**Homo sapiens EME2 Structure-specific endonuclease subunit EME2**

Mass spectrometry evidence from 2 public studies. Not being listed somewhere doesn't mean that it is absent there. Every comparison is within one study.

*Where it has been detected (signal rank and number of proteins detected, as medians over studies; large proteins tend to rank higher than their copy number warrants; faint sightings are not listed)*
- A375 cells	#4000 of 6200 (1 study)

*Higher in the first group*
- human induced pluripotent stem cells differentiated into keratinocytes in culture | day 17 of differentiation vs day 0 | 3.4× (n=5)
- human induced pluripotent stem cells differentiated into keratinocytes in culture | passage 0 vs day 17 of differentiation | 1.7× (n=5)